# HexCer 18:0;O2/23:0

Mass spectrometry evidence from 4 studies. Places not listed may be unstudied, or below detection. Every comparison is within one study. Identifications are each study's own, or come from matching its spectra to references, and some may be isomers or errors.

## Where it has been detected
- basal ganglia (Mus musculus) [2 studies]
- cerebellum (Mus musculus) [2 studies]
- hypothalamus (Mus musculus) [2 studies]
- medulla (Mus musculus) [2 studies]
- midbrain (Mus musculus) [2 studies]
- pons (Mus musculus) [2 studies]
- thalamus (Mus musculus) [2 studies]
- superior frontal white matter (Homo sapiens) [1 study]
- superior parietal white matter (Homo sapiens) [1 study]
- cerebral cortex (Mus musculus) [1 study]
- hippocampus (Mus musculus) [1 study]
- olfactory bulb (Mus musculus) [1 study]
- liver (Mus musculus) [1 study]
- liver tumor (Mus musculus) [1 study]

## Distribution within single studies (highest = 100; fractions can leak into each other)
- Mus musculus: medulla 100, pons 77, thalamus 61, cerebellum 53, down to olfactory bulb 17

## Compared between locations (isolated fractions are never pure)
- brain regions of 92-week-old wild-type C57BL/6N mice | cerebellum vs cerebral cortex | 2× higher (n=16)